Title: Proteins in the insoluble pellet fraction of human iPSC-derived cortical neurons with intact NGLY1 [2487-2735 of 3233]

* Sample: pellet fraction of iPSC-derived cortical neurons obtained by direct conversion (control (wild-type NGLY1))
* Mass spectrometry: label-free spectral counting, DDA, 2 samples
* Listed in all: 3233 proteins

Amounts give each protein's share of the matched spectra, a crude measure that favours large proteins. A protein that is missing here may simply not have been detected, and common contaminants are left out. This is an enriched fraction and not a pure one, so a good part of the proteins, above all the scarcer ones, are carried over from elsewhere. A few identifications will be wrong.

2487. BDNF  62 ppm, annotated in: secreted
2488. HM13  62 ppm, annotated in: endoplasmic reticulum and membrane
2489. THNSL1  62 ppm
2490. ROCK1  62 ppm, annotated in: cytoplasm and cytoskeleton
2491. HGS  62 ppm, annotated in: cytoplasm and early endosome membrane
2492. RAB4B  62 ppm, annotated in: cell membrane and early endosome membrane
2493. SCAMP3  62 ppm, annotated in: membrane
2494. NOP10  62 ppm, annotated in: nucleus and nucleolus
2495. KRAS  62 ppm, annotated in: cell membrane and endomembrane system
2496. MAVS  62 ppm, annotated in: mitochondrion and peroxisome
2497. ZC3HC1  62 ppm, annotated in: nucleus
2498. CHERP  62 ppm, annotated in: cytoplasm and perinuclear region
2499. TMCO1  62 ppm, annotated in: endoplasmic reticulum and Golgi
2500. RBM8A  62 ppm, annotated in: nucleus and cytoplasm
2501. SMAP1  62 ppm, annotated in: cell membrane
2502. STX16  62 ppm, annotated in: Golgi and cytoplasm
2503. PCYT1A  62 ppm, annotated in: cytoplasm and cytosol
2504. HMGN4  62 ppm, annotated in: nucleus
2505. PPT1  62 ppm, annotated in: lysosome and secreted
2506. EIF3G  62 ppm, annotated in: cytoplasm and nucleus
2507. CRISPLD1  62 ppm, annotated in: secreted
2508. PAM16  62 ppm, annotated in: mitochondrion
2509. RPS6KA3  62 ppm, annotated in: nucleus and cytoplasm
2510. ERAP1  62 ppm, annotated in: endoplasmic reticulum
2511. ITM2C  62 ppm, annotated in: lysosome and cell membrane
2512. PPIL3  62 ppm
2513. EIF2AK2  62 ppm, annotated in: cytoplasm and nucleus
2514. ARFGEF2  62 ppm, annotated in: cytoplasm and membrane
2515. DNAJB5  62 ppm
2516. NUDCD2  62 ppm, annotated in: chromosome and centromere
2517. RRP1  62 ppm, annotated in: nucleus and nucleolus
2518. REM2  62 ppm, annotated in: cell membrane
2519. TARS2  62 ppm, annotated in: mitochondrion
2520. SEMA4C  62 ppm, annotated in: postsynaptic density membrane and cytoplasmic vesicle
2521. LIMA1  62 ppm, annotated in: cytoplasm and cell junction
2522. RAC3  62 ppm, annotated in: cytoplasm and endomembrane system
2523. ESYT2  62 ppm, annotated in: cell membrane and endoplasmic reticulum
2524. SNRPGP15/SNRPG  62 ppm, annotated in: nucleus
2525. PLPPR3  62 ppm, annotated in: membrane
2526. CHD2  62 ppm, annotated in: nucleus
2527. GAK  62 ppm, annotated in: cytoplasm and perinuclear region
2528. TRMT5  62 ppm, annotated in: mitochondrion and nucleus
2529. PRPF38B  62 ppm, annotated in: nucleus
2530. SMN1  62 ppm, annotated in: nucleus and gem
2531. SF3A2  62 ppm, annotated in: nucleus
2532. UBAP2L  62 ppm, annotated in: nucleus and chromosome
2533. GNL2  62 ppm, annotated in: nucleus and nucleolus
2534. HERC2  62 ppm, annotated in: cytoplasm and cytoskeleton
2535. HMGN2  62 ppm, annotated in: nucleus and cytoplasm
2536. RPIA  62 ppm
2537. OARD1  62 ppm, annotated in: nucleus and nucleoplasm
2538. MAOA  62 ppm, annotated in: mitochondrion
2539. USP48  62 ppm, annotated in: cytoplasm and nucleus
2540. ELMO2  62 ppm, annotated in: cytoplasm and cytosol
2541. DRAP1  62 ppm, annotated in: nucleus
2542. NFXL1  62 ppm, annotated in: membrane
2543. SYT2  61 ppm, annotated in: cytoplasmic vesicle and secretory vesicle
2544. GRWD1  61 ppm, annotated in: nucleus and nucleolus
2545. DECR2  61 ppm, annotated in: peroxisome
2546. PEA15  61 ppm, annotated in: cytoplasm
2547. SEL1L  61 ppm, annotated in: endoplasmic reticulum
2548. RCL1  61 ppm, annotated in: nucleus and nucleolus
2549. CDC23  61 ppm
2550. CSTF2T  61 ppm, annotated in: nucleus
2551. ZW10  61 ppm, annotated in: cytoplasm and endoplasmic reticulum
2552. RCOR2  61 ppm, annotated in: nucleus
2553. SELENBP1  61 ppm, annotated in: nucleus and cytoplasm
2554. UTP18  61 ppm, annotated in: nucleus and nucleolus
2555. TSN  61 ppm, annotated in: cytoplasm and nucleus
2556. BLMH  61 ppm, annotated in: cytoplasm and cytoplasmic granule
2557. SYT7  61 ppm, annotated in: cell membrane and presynaptic cell membrane
2558. ENDOD1  61 ppm, annotated in: secreted
2559. OXA1L  61 ppm, annotated in: mitochondrion
2560. EML2  61 ppm, annotated in: cytoplasm and cytoskeleton
2561. ATAD3B  61 ppm, annotated in: mitochondrion
2562. RAB13  61 ppm, annotated in: cell membrane and cytoplasmic vesicle membrane
2563. BRD4  61 ppm, annotated in: nucleus and chromosome
2564. MVP  60 ppm, detected in 1 of 2, annotated in: cytoplasm and nucleus
2565. GDF15  60 ppm, detected in 1 of 2, annotated in: secreted
2566. RRP9  60 ppm, detected in 1 of 2, annotated in: nucleus and nucleolus
2567. POLR2E  60 ppm, detected in 1 of 2, annotated in: nucleus and nucleolus
2568. DDX56  60 ppm, detected in 1 of 2, annotated in: nucleus and nucleolus
2569. P4HA2  60 ppm, detected in 1 of 2, annotated in: endoplasmic reticulum
2570. THY1  60 ppm, detected in 1 of 2, annotated in: cell membrane
2571. DSP  60 ppm, detected in 1 of 2, annotated in: cell junction and desmosome
2572. CAMKK2  54 ppm, detected in 1 of 2, annotated in: nucleus and cytoplasm
2573. MAP4K5  54 ppm, detected in 1 of 2, annotated in: cytoplasm
2574. LONP2  54 ppm, detected in 1 of 2, annotated in: peroxisome
2575. BRD3  54 ppm, detected in 1 of 2, annotated in: nucleus and chromosome
2576. MPP3  54 ppm, detected in 1 of 2, annotated in: cell membrane and apical cell membrane
2577. NDUFAF2  54 ppm, detected in 1 of 2, annotated in: mitochondrion
2578. PRKG1  53 ppm, annotated in: cytoplasm
2579. GBA2  53 ppm, annotated in: endoplasmic reticulum and Golgi
2580. CRK  53 ppm, annotated in: cytoplasm and cell membrane
2581. UCHL3  53 ppm, annotated in: cytoplasm
2582. MOCS3  53 ppm, annotated in: cytoplasm and cytosol
2583. PPCS  53 ppm
2584. CLPB  53 ppm, annotated in: mitochondrion
2585. STK32C  53 ppm
2586. ZNF579  53 ppm, annotated in: nucleus
2587. NUP37  53 ppm, annotated in: chromosome and centromere
2588. SMAD1  53 ppm, annotated in: cytoplasm and nucleus
2589. SLC9A6  53 ppm, annotated in: endosome membrane and recycling endosome membrane
2590. TPM3  53 ppm, annotated in: cytoplasm and cytoskeleton
2591. RAPH1  53 ppm, annotated in: cell membrane and cell projection
2592. ST8SIA1  53 ppm, annotated in: Golgi
2593. OTULIN  53 ppm, annotated in: cytoplasm
2594. ATG5  53 ppm, annotated in: cytoplasm and preautophagosomal structure membrane
2595. REEP1  53 ppm, annotated in: membrane and mitochondrion
2596. RPRD1B  53 ppm, annotated in: nucleus
2597. GIPC1  53 ppm, annotated in: cytoplasm and membrane
2598. RAF1/ARAF/BRAF  53 ppm, annotated in: cytoplasm and cell membrane
2599. CYFIP1  53 ppm, annotated in: cytoplasm and perinuclear region
2600. NEDD8  53 ppm, annotated in: nucleus
2601. WIPI2  53 ppm, annotated in: preautophagosomal structure membrane
2602. CARMIL3  53 ppm, annotated in: cytoplasm and cell membrane
2603. ABI2  53 ppm, annotated in: cytoplasm and nucleus
2604. WDR48  53 ppm, annotated in: nucleus and cytoplasm
2605. INPP1  53 ppm
2606. HRAS  53 ppm, annotated in: cell membrane and Golgi
2607. PSMA5  53 ppm, annotated in: cytoplasm and nucleus
2608. MARK1  53 ppm, annotated in: cell membrane and cytoplasm
2609. MLF2  53 ppm, annotated in: cytoplasm and nucleus
2610. CENPA  53 ppm, annotated in: nucleus and chromosome
2611. HSD17B8  53 ppm, annotated in: mitochondrion
2612. CPOX  53 ppm, annotated in: mitochondrion
2613. SSBP2/SSBP3  53 ppm, annotated in: nucleus
2614. SRGAP1  53 ppm
2615. LPGAT1  53 ppm, annotated in: endoplasmic reticulum
2616. DPH5  53 ppm
2617. SNRPE  53 ppm, annotated in: cytoplasm and cytosol
2618. DIRAS2  53 ppm, annotated in: cell membrane
2619. ALDH5A1  53 ppm, annotated in: mitochondrion
2620. DERL1  53 ppm, annotated in: endoplasmic reticulum
2621. CEND1  53 ppm, annotated in: membrane
2622. RAB8A  53 ppm, annotated in: cell membrane and Golgi
2623. ROBO2  53 ppm, annotated in: membrane
2624. CSTB  53 ppm, annotated in: cytoplasm and nucleus
2625. AKAP8L  53 ppm, annotated in: nucleus and pml body
2626. PPM1B  53 ppm, annotated in: cytoplasm and cytosol
2627. RAB3D  53 ppm, annotated in: cell membrane
2628. RAB1B  53 ppm, annotated in: cytoplasm and membrane
2629. RABL6  53 ppm, annotated in: cytoplasm and nucleus
2630. YES1  53 ppm, annotated in: cell membrane and cytoplasm
2631. PCID2  53 ppm, annotated in: cytoplasm and nucleus
2632. ANGEL2  53 ppm
2633. LARP4  53 ppm, annotated in: cytoplasm and stress granule
2634. LAMTOR1  53 ppm, annotated in: lysosome and late endosome membrane
2635. RAB33B  53 ppm, annotated in: Golgi and preautophagosomal structure membrane
2636. SF3B6  53 ppm, annotated in: nucleus
2637. MTRES1  53 ppm, annotated in: mitochondrion
2638. AK2  53 ppm, annotated in: mitochondrion
2639. WNK2  53 ppm, annotated in: cytoplasm and cell membrane
2640. RAP2A  53 ppm, annotated in: midbody and cell projection
2641. RABGGTA  53 ppm
2642. SMG8  53 ppm
2643. MXRA7  53 ppm, annotated in: membrane
2644. GCA  53 ppm, annotated in: cytoplasm and cytoplasmic granule membrane
2645. PTDSS1  53 ppm, annotated in: endoplasmic reticulum
2646. FMR1  53 ppm, annotated in: cytoplasm and cytoplasmic ribonucleoprotein granule
2647. CAMLG  53 ppm, annotated in: endoplasmic reticulum
2648. RBM5  53 ppm, annotated in: nucleus
2649. TRPV2  53 ppm, annotated in: cell membrane and cytoplasm
2650. GRB2  53 ppm, annotated in: nucleus and cytoplasm
2651. ZFR  53 ppm, annotated in: nucleus and cytoplasm
2652. LRRC57  53 ppm, annotated in: membrane
2653. ARFGEF3  53 ppm, annotated in: cytoplasm and cytoplasmic vesicle
2654. PAK4  53 ppm, annotated in: cytoplasm
2655. MIA3  53 ppm, annotated in: endoplasmic reticulum
2656. PRKCSH  53 ppm, annotated in: endoplasmic reticulum
2657. ERC1  53 ppm, annotated in: cytoplasm and cytoskeleton
2658. BDH1  53 ppm, annotated in: mitochondrion
2659. COX7A2  53 ppm, annotated in: mitochondrion
2660. CCDC97  52 ppm, annotated in: nucleus
2661. MTA1  52 ppm, annotated in: nucleus and cytoplasm
2662. GRPEL2  52 ppm, annotated in: mitochondrion
2663. FBXO2  52 ppm, annotated in: cytoplasm and microsome membrane
2664. SPOCK2  52 ppm, annotated in: secreted and extracellular space
2665. PLBD2  52 ppm, annotated in: lysosome
2666. MYDGF  52 ppm, annotated in: secreted and endoplasmic reticulum
2667. ANXA7  52 ppm
2668. THOC3  52 ppm, annotated in: nucleus
2669. ENOPH1  52 ppm, annotated in: cytoplasm and nucleus
2670. ANAPC7  52 ppm, annotated in: cytoplasm and cytoskeleton
2671. VMP1  52 ppm, annotated in: endoplasmic reticulum and cell membrane
2672. RNGTT  52 ppm, annotated in: nucleus
2673. GID8  52 ppm, annotated in: cytoplasm and nucleus
2674. WDR6  52 ppm, annotated in: cytoplasm
2675. BPNT1  52 ppm
2676. PSMB5  52 ppm, annotated in: cytoplasm and nucleus
2677. CETN2  52 ppm, annotated in: cytoplasm and cytoskeleton
2678. PRKCD  52 ppm, annotated in: cytoplasm and perinuclear region
2679. HSPA14  52 ppm, annotated in: cytoplasm and cytosol
2680. RAB12  52 ppm, annotated in: recycling endosome membrane and lysosome
2681. BMS1  52 ppm, annotated in: nucleus and nucleolus
2682. TELO2  52 ppm, annotated in: cytoplasm and membrane
2683. ALG2  52 ppm, annotated in: endoplasmic reticulum
2684. MPDU1  52 ppm, annotated in: membrane
2685. MRPL30  52 ppm, annotated in: mitochondrion
2686. TAF15  52 ppm, annotated in: nucleus and cytoplasm
2687. STAT6  52 ppm, annotated in: cytoplasm and nucleus
2688. CERS6  52 ppm, annotated in: endoplasmic reticulum
2689. TCOF1  52 ppm, annotated in: nucleus and nucleolus
2690. FADD  52 ppm, annotated in: cytoplasm
2691. SCD  52 ppm, annotated in: endoplasmic reticulum
2692. BPGM  52 ppm
2693. MFSD10  52 ppm, annotated in: nucleus and cell membrane
2694. PTGR2  52 ppm, annotated in: cytoplasm
2695. TMTC4  52 ppm, annotated in: membrane and endoplasmic reticulum
2696. RAP2B  52 ppm, annotated in: recycling endosome membrane
2697. NUBP1  52 ppm, annotated in: cytoplasm and nucleus
2698. NPM3  52 ppm, annotated in: nucleus and nucleolus
2699. PABPN1  52 ppm, annotated in: nucleus and cytoplasm
2700. RBBP4  52 ppm, annotated in: nucleus and chromosome
2701. LRBA  52 ppm, annotated in: cell membrane and endoplasmic reticulum
2702. ZMYM2  52 ppm, detected in 1 of 2, annotated in: nucleus
2703. AMPD2  52 ppm, detected in 1 of 2
2704. UNC13B  52 ppm, detected in 1 of 2, annotated in: cytoplasm and membrane
2705. NOP2  52 ppm, detected in 1 of 2, annotated in: nucleus and nucleolus
2706. RFC2  52 ppm, detected in 1 of 2, annotated in: nucleus
2707. PDLIM5  52 ppm, detected in 1 of 2, annotated in: postsynaptic density and presynapse
2708. LAMA1  52 ppm, detected in 1 of 2, annotated in: secreted and extracellular space
2709. SLC2A3  52 ppm, detected in 1 of 2, annotated in: cell membrane and perikaryon
2710. PRSS12  52 ppm, detected in 1 of 2, annotated in: secreted
2711. VCL  52 ppm, detected in 1 of 2, annotated in: cell membrane and cell junction
2712. UBXN6  45 ppm, detected in 1 of 2, annotated in: cytoplasm and cytosol
2713. GPRIN3  45 ppm, detected in 1 of 2
2714. COQ6  45 ppm, detected in 1 of 2, annotated in: mitochondrion and Golgi
2715. IGF1R  45 ppm, detected in 1 of 2, annotated in: cell membrane
2716. RGS3  45 ppm, detected in 1 of 2, annotated in: cytoplasm and nucleus
2717. CAMSAP1  45 ppm, detected in 1 of 2, annotated in: cytoplasm and cytoskeleton
2718. TRIM46  45 ppm, detected in 1 of 2, annotated in: cell projection and axon
2719. VPS35L  45 ppm, detected in 1 of 2, annotated in: membrane and endosome
2720. ZFYVE1  45 ppm, detected in 1 of 2, annotated in: Golgi and endoplasmic reticulum
2721. GPHN  45 ppm, detected in 1 of 2, annotated in: postsynaptic cell membrane and cell membrane
2722. HSPBP1  45 ppm, detected in 1 of 2
2723. CACNB3  45 ppm, detected in 1 of 2, annotated in: cytoplasm
2724. PURA  45 ppm, detected in 1 of 2, annotated in: nucleus
2725. WAPL  45 ppm, detected in 1 of 2, annotated in: nucleus and chromosome
2726. GREM2  45 ppm, detected in 1 of 2, annotated in: secreted
2727. EIF3J  45 ppm, detected in 1 of 2, annotated in: cytoplasm
2728. ZNF22  45 ppm, detected in 1 of 2, annotated in: nucleus
2729. HECW2  45 ppm, annotated in: cytoplasm and cytoskeleton
2730. SEPTIN8  45 ppm, annotated in: cytoplasm and cytoskeleton
2731. LARP7  44 ppm, annotated in: nucleus and nucleoplasm
2732. MPI  44 ppm, annotated in: cytoplasm
2733. DAPK1  44 ppm, annotated in: cytoplasm and cytoskeleton
2734. TAPT1  44 ppm, annotated in: cytoplasm and cytoskeleton
2735. RABL3  44 ppm